Nudt4 (Diphosphoinositol polyphosphate phosphohydrolase 2) in Mus musculus

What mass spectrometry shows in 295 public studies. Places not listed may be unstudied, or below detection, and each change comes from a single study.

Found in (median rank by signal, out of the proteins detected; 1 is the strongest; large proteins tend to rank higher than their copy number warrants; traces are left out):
  cortical GFP-negative cells | no. 970 of 4700 (1 study)
  right atrium | no. 1100 of 5500 (2 studies, 790 to 1400)
  cortex | no. 1200 of 6700 (1 study)
  lens fiber cells | no. 780 of 2300 (1 study)
  left atrium | no. 1200 of 5300 (2 studies, 880 to 1500)
  morula | no. 980 of 3300 (3 studies, 720 to 3400)
  tear fluid | no. 570 of 1100 (1 study)
  aorta | no. 1200 of 4600 (2 studies, 1200 to 1300)
  neuroblastoma tumor | no. 1700 of 8200 (2 studies)
  cerebrospinal fluid | no. 980 of 2800 (1 study)
  midbrain | no. 1400 of 5100 (1 study)
  cecum | no. 1400 of 4200 (1 study)
  large intestine | no. 1800 of 7300 (1 study)
  C2C12 myotubes | no. 1300 of 3600 (1 study)
  small cell lung cancer cells | no. 1700 of 5700 (1 study)
  bone marrow neutrophils | no. 1400 of 4000 (3 studies, 1200 to 2100)
  small intestine | no. 1800 of 6000 (2 studies, 930 to 2600)
  cortical neurons | no. 1900 of 6200 (2 studies, 1800 to 1900)
  forebrain excitatory neurons | no. 1600 of 4700 (1 study)
  kidney | no. 1900 of 5800 (19 studies, middle half 1400 to 2600)
  blood myeloid cells | no. 1900 of 6000 (1 study)
  gonadal adipose tissue | no. 2000 of 6400 (1 study)
  pancreatic cancer cells | no. 2200 of 7100 (1 study)
  cerebellum | no. 2100 of 6500 (2 studies, 1600 to 2600)
  kidney glomerulus | no. 2400 of 8800 (1 study)
  primary myoblasts | no. 2000 of 6000 (1 study)
  nucleus pulposus | no. 1700 of 4300 (1 study)
  subcutaneous white adipose tissue | no. 2100 of 6100 (3 studies, 1900 to 3000)
  kidney tubules | no. 2100 of 6100 (2 studies, 1800 to 2400)
  thoracic aorta | no. 2400 of 7900 (1 study)
  intestine | no. 2400 of 7800 (2 studies, 2300 to 2500)
  testis | no. 2400 of 7200 (5 studies, 1800 to 4500)
  Hepa 1-6 cells | no. 2200 of 6100 (2 studies, 1500 to 3000)
  cerebral cortex | no. 2400 of 6900 (4 studies, 1500 to 3500)
  bone marrow | no. 2600 of 7600 (2 studies, 2400 to 2800)
  retina | no. 2100 of 4600 (8 studies, middle half 1800 to 2600)
  embryonic stem cells | no. 2200 of 5300 (15 studies, middle half 1800 to 2600)
  hypothalamus | no. 2400 of 6300 (3 studies, 2400 to 3300)
  calvarial osteoblasts | no. 2200 of 4800 (1 study)
  astrocytes | no. 2600 of 6800 (2 studies, 2100 to 3000)
  right ventricle | no. 2200 of 4900 (3 studies, 1400 to 2300)
  tibialis anterior muscle | no. 1800 of 3000 (1 study)
  subcutaneous adipose tissue | no. 3000 of 8700 (1 study)
  ovary | no. 2700 of 6900 (2 studies, 2500 to 2900)
  hippocampus | no. 2700 of 6700 (10 studies, middle half 2100 to 3500)
  visceral adipose tissue | no. 2700 of 6300 (2 studies, 2500 to 2800)
  epididymal white adipose tissue | no. 2600 of 6200 (3 studies, 1900 to 2800)
  lung neutrophils | no. 2100 of 4000 (2 studies)
  round spermatids | no. 2600 of 6100 (2 studies, 2300 to 3000)
  gastrocnemius muscle | no. 2300 of 4700 (2 studies, 2200 to 2400)
  heart | no. 2400 of 4900 (12 studies, middle half 2100 to 2800)
  skin fibroblasts | no. 2500 of 5400 (1 study)
  brown adipose tissue | no. 2700 of 6000 (4 studies, 1900 to 4400)
  saliva | no. 1800 of 2700 (1 study)
  forearm bone | no. 2800 of 6400 (1 study)
  sciatic nerve | no. 2900 of 6700 (4 studies, 1900 to 3600)
  C2C12 cells | no. 2700 of 6100 (2 studies, 2000 to 3400)
  quadriceps muscle | no. 2400 of 4700 (2 studies, 2200 to 2600)
  lens | no. 1900 of 3000 (2 studies, 1900 to 2000)
  submandibular gland | no. 2200 of 3900 (1 study)
  brain | no. 2900 of 6700 (17 studies, middle half 2300 to 4100)
  liver | no. 2700 of 5500 (51 studies, middle half 2400 to 3100)
  lung adenocarcinoma cells | no. 2700 of 5500 (1 study)
  corpus callosum | no. 2400 of 4500 (1 study)
  left ventricle | no. 2600 of 4900 (4 studies, 1500 to 3000)
  hepatocytes | no. 3300 of 7700 (2 studies, 2100 to 4400)
  skeletal muscle | no. 2400 of 4200 (6 studies, 1700 to 3500)
  stomach | no. 3300 of 7700 (2 studies, 2800 to 3800)
  femur | no. 3000 of 6200 (1 study)
  calvaria | no. 2600 of 4600 (1 study)
  gonadal white adipocytes | no. 3300 of 7600 (1 study)
  NIH-3T3 cells | no. 3200 of 6800 (2 studies, 3000 to 3300)
  soleus muscle | no. 2700 of 5000 (2 studies, 2400 to 3000)
  colon | no. 3300 of 7500 (5 studies, 2100 to 4800)
  intestinal epithelial cells | no. 3300 of 7300 (1 study)
  adipose tissue | no. 3100 of 6500 (1 study)
  sublingual gland | no. 2400 of 3900 (1 study)
  lung tumor | no. 2600 of 4400 (1 study)
  pelvis | no. 3000 of 6100 (1 study)
  proximal colon | no. 3000 of 5900 (1 study)
  paw skin | no. 3200 of 6900 (2 studies, 3200 to 3300)
  brain endothelial cells | no. 3300 of 7200 (1 study)
  iKras PDAC cells | no. 2800 of 5100 (1 study)
  embryonic fibroblasts | no. 3200 of 6700 (8 studies, middle half 2000 to 3900)
  T cells | no. 3400 of 7400 (1 study)
  Pfa1 cells | no. 2500 of 4100 (1 study)
  NCU10K cells | no. 2400 of 3600 (1 study)
  blastocyst | no. 2600 of 4400 (3 studies, 1200 to 3600)
  dorsal root ganglion | no. 3800 of 8800 (2 studies, 3600 to 4000)
  neural retina | no. 3000 of 5300 (1 study)
  pancreas | no. 3600 of 7400 (2 studies, 3400 to 3800)
  posterior presomitic mesoderm | no. 3600 of 7400 (1 study)
  forebrain | no. 3700 of 7600 (1 study)
  Ba/F3 cells | no. 3000 of 4900 (1 study)
  γδT17 cells | no. 3300 of 6100 (1 study)
  thymus | no. 3800 of 7900 (2 studies, 3100 to 4400)
  ileum | no. 3400 of 6100 (1 study)
  colon (Mus musculus with Citrobacter rodentium) | no. 3000 of 4700 (1 study)
  distal colon | no. 3300 of 6000 (1 study)
  spinal cord stem cell cultures | no. 3000 of 4900 (1 study)
  microglia | no. 3500 of 6700 (2 studies, 3100 to 4000)
  primary hepatocytes | no. 3100 of 4900 (2 studies, 2900 to 3300)
  pancreatic epithelial cells | no. 3200 of 5400 (1 study)
  somites | no. 3800 of 7500 (1 study)
  lung | no. 3800 of 7400 (8 studies, middle half 3200 to 4400)
  pancreatic cancer organoids | no. 3200 of 5100 (1 study)
  peritoneal macrophages | no. 3700 of 6800 (1 study)
  hepatoma cells | no. 4200 of 8600 (1 study)
  LLC cells | no. 3400 of 5500 (1 study)
  glomerulus | no. 3700 of 6300 (3 studies, 3000 to 5300)
  spermatogonia | no. 3500 of 5900 (2 studies, 2700 to 4300)
  small intestine epithelium | no. 3200 of 4900 (1 study)
  CD4+ T cells | no. 3900 of 7100 (3 studies, 3100 to 4700)
  BV-2 cells | no. 4200 of 8100 (1 study)
  blood progenitor cells | no. 4300 of 8300 (1 study)
  cultured microglia | no. 4000 of 7000 (1 study)
  colon epithelial cells | no. 4100 of 7300 (2 studies, 3600 to 4600)
  anterior presomitic mesoderm | no. 4200 of 7500 (1 study)
  gastruloids | no. 3500 of 5000 (1 study)
  primary neurons | no. 4700 of 9200 (1 study)
  fibroblasts | no. 4400 of 7900 (1 study)
  ML-1 cells | no. 4200 of 7000 (1 study)
  cardiac outflow tract | no. 4000 of 6200 (1 study)
  MIN6 cells | no. 4600 of 8300 (1 study)
  CD8+ T cells | no. 4400 of 7700 (4 studies, 3000 to 5000)
  diaphragm | no. 4000 of 6100 (1 study)
  tenocytes | no. 4100 of 6200 (1 study)
  MH22a cells | no. 4200 of 6300 (1 study)
  E0771 cells | no. 4100 of 6000 (1 study)
  pancreatic islets | no. 4900 of 8400 (3 studies, 3700 to 5600)
  hematopoietic progenitor cells | no. 4300 of 6600 (1 study)
  spleen | no. 4800 of 8100 (7 studies, 2100 to 5300)
  pluripotent stem cells | no. 4600 of 7000 (1 study)
  cytotoxic T cells | no. 4500 of 6800 (3 studies, 3100 to 4600)
  thalamus | no. 5300 of 8800 (1 study)
  bone marrow-derived macrophages | no. 4800 of 7100 (2 studies, 4300 to 5300)
  B16-F10 cells | no. 5000 of 7400 (1 study)
  hippocampal graft (Homo sapiens with Mus musculus) | no. 5300 of 7600 (1 study)
  glomeruli | no. 6800 of 9700 (1 study)

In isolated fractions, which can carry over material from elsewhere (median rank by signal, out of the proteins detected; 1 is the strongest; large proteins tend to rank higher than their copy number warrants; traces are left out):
  hippocampus, synaptosomes | no. 1200 of 5000 (1 study)
  cerebral cortex, cytosol | no. 1700 of 8200 (1 study)
  bone marrow neutrophils, neutrophil extracellular traps | no. 1300 of 4600 (1 study)
  mesothelial cells, cytosol | no. 1300 of 4200 (1 study)
  hippocampus, cytosol | no. 2000 of 7800 (1 study)
  kidney, nuclear extract | no. 1900 of 7200 (1 study)
  bone marrow, cytoplasm | no. 2200 of 8000 (1 study)
  embryonic stem cells, chromatin | no. 2300 of 7900 (1 study)

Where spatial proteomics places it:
  cytosol | E14TG2a cells
  cytoplasm | liver

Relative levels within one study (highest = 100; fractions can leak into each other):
  left atrium 100, right atrium 93, right ventricle 36, left ventricle 22
  small intestine 100, brain 70, heart 68, kidney 60, down to spleen 28
  fractions of neural stem cells: cytosol 100, whole 48, nucleus 18
  fractions of 4T1 cells: small extracellular vesicles 100, large extracellular vesicles 84, 2800 g pellet 62, blebbisomes 56, down to motile vesicles 17

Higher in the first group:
  mouse oocytes and preimplantation embryos | 8-cell embryo vs 4-cell embryo | 1.6x (n=3)
  B cells purified from lymph nodes of adult C57BL/6 mice | anti-CD40 + IL-4 (40 h) vs naive | 5.2x (n=3)
  B cells purified from lymph nodes of adult C57BL/6 mice | anti-IgM (40 h) vs naive | 5x (n=3)
  B cells purified from lymph nodes of adult C57BL/6 mice | anti-IgM + anti-CD40 (40 h) vs naive | 6.2x (n=3)
  B cells purified from lymph nodes of adult C57BL/6 mice | anti-IgM + anti-CD40 + IL-4 (40 h) vs naive | 7x (n=3)
  B cells purified from lymph nodes of adult C57BL/6 mice | anti-IgM + IL-4 (40 h) vs naive | 6.6x (n=3)
  mouse embryonic fibroblasts and early iPSC colonies during reprogramming with Yamanaka factors | day 3 vs day 0 of reprogramming, wild-type | 2x (n=3)
  mouse embryonic fibroblasts and early iPSC colonies during reprogramming with Yamanaka factors | day 3 vs day 0 of reprogramming, CYLD-deficient | 1.8x (n=3)
  mouse E14Tg2a embryonic stem cells | epiblast-like stem cells (72 h) vs 2iL ground state | 1.7x (n=3)
  immortalized mouse macrophages (wild type) | LPS (6 h) vs untreated | 2.9x (n=3)
  cultured mouse keratinocytes co-cultured with dermal fibroblasts | Foxn1 overexpression vs GFP control, both in normoxia | 1.7x
  cultured mouse keratinocytes co-cultured with dermal fibroblasts | Foxn1 overexpression vs GFP control, both in hypoxia | 1.5x
  mouse kidney medullary (KM) cells | ethanol vs untreated, in Bbs4 knockout cells | quantified only in Bbs4 KO EtOH (n=3)
  mouse oocytes and preimplantation embryos | late 2-cell embryo vs late 1-cell embryo | quantified only in late 2-cell (n=3)
  left ventricle of adult mice | high-fat diet, L-NAME and chronic hypoxia vs standard chow diet | 1.7x (n=5)
  whole lenses of postnatal day 30 C57BL/6J mice vs whole lenses of postnatal day 1 C57BL/6J mice | postnatal day 30 vs postnatal day 1, wild type | 1.8x (n=3)
  Lin-negative leukemia stem cells sorted from spleens of leukemic mice | Slc6a6 (TauT) knockout vs wild type | 1.6x (n=5)
  lung of adult C57BL/6J mice | bleomycin (21 days) vs PBS, in wild type | 1.4x (n=3)
  quiescent primary lung fibroblasts from mice, grown to confluence in culture | 32 °C vs 37 °C, both in 350 mOsm/l medium | 1.4x (n=2)
  mouse oocytes and preimplantation embryos | morula vs 8-cell embryo | 1.9x (n=3)
  primary hepatocytes isolated from liver of adult male C57BL/6NTac mice and 2D-cultured vs liver of adult male C57BL/6NTac mice | 24 h 2D culture of primary hepatocytes vs whole liver | 1.6x (n=8)
  right ventricle of adult mice | chronic hypoxia vs standard chow diet (normoxia) | 1.9x (n=4)

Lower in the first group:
  single pre-implantation mouse embryos | mTOR inhibitor (5 days) vs normal E4.5 | 2x (n=4)
  cytoplasmic fraction of bone marrow cells from INR leukemic mice co-cultured with bone marrow endothelial cells | Compound 27 Elovl1 inhibitor (5 days) vs vehicle | 1.6x (n=3)
  flow-sorted bone marrow neutrophils of adult mice | Candida albicans infection (5 days) vs PBS injection | 2.7x (n=3)
  primary CD4+ T cells from mice transduced with an empty vector | CD3/CD28 activation for 24 h vs non-stimulated, empty vector | 1.6x (n=4)
  primary CD4+ T cells from mice transduced with an empty vector | CD3/CD28 activation for 48 h vs non-stimulated, empty vector | 2x (n=4)
  EpCAM+ colonic epithelial cells sorted from distal colon of C57BL/6 mice | wild-type C. rodentium-attached cells (6 dpi) vs uninfected | 3.4x (n=3)
  EpCAM+ colonic epithelial cells sorted from distal colon of C57BL/6 mice | CRM12 C. rodentium-attached cells (6 dpi) vs uninfected | 3.1x (n=3)
  mouse embryonic fibroblasts and early iPSC colonies during reprogramming with Yamanaka factors | CYLD-deficient vs wild-type, day 3 of reprogramming | 1.9x (n=3)
  mouse embryonic fibroblasts and early iPSC colonies during reprogramming with Yamanaka factors | CYLD-deficient vs wild-type, day 4 of reprogramming | 1.5x (n=3)
  mouse embryonic stem cells (E14TG2a) differentiated towards epiblast-like cells | 72 h of epiblast-like cell induction vs untreated | 1.9x (n=4)
  heart tissue of mice | heterozygous Chchd10 mutant knock-in vs wild type | 1.5x (n=4)
  intestinal epithelial cells isolated from the colon of mice | wild-type Citrobacter rodentium infection vs uninfected | 1.8x (n=2)
  left ventricle of young adult female C57BL/6JArc mice | polypharmacy vs control, young females | 2x (n=5)
  left ventricle of old female C57BL/6JArc mice | polypharmacy vs control, old females | 1.8x (n=5)
  spleen of C57BL/6J mice | 4 weeks vs 1 week of age | 1.7x (n=10)
  tears of adult female mice | corneal abrasion (18 h) vs basal, in Pax6+/+ mice | 2x (n=5)
  tears of adult female mice | Pax6+/- mutant vs Pax6+/+ control, basal tears | 1.8x (n=5)

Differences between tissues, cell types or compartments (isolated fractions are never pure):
  extracellular vesicles from mouse 4T1 breast cancer cells | MoVes vs small EVs | 5.3x lower (n=3)
  extracellular vesicles from mouse 4T1 breast cancer cells | MoVes vs large EVs | 5.7x lower (n=3)
  Mus musculus | distal vs proximal colon epithelium | 1.5x lower (n=4)
  Mus musculus | dorsal spinal cord vs dorsal root ganglia | 2x higher (n=6)
  Mus musculus nuclear extract | kidney vs liver, ZT4 | 4.5x higher (n=3)
  Mus musculus nuclear extract | kidney vs liver, ZT7 | 3.7x higher (n=3)
  heart tissue of mice | left atrium vs left ventricle | 3.1x higher (n=3)
  mouse neural stem cells | nucleus vs whole cell input | 2.6x lower (n=4)
  mouse neural stem cells | nucleus vs cytosol | 5.7x lower (n=4)
  heart tissue of mice | right atrium vs right ventricle | 2.5x higher (n=3)